Title: Gallus gallus LRRFIP1 (LRR binding FLII interacting protein 1) [F1NCG5]

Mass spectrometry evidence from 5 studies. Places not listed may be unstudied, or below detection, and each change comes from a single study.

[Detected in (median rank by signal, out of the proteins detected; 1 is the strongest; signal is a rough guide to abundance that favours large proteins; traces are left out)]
• bursa of Fabricius (Gallus gallus with Reticuloendotheliosis virus): #1100 of 5600 (1 study)
• breast muscle: #710 of 1300 (1 study)
• brain: #3500 of 6300 (1 study)
• liver: #3600 of 5300 (1 study)

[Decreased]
• day 6 vs day 1 of chondrogenic culture [chondrogenic micromass cultures from chicken embryonic limb bud chondroprogenitor cells]: quantified only in Day 1 (n=3)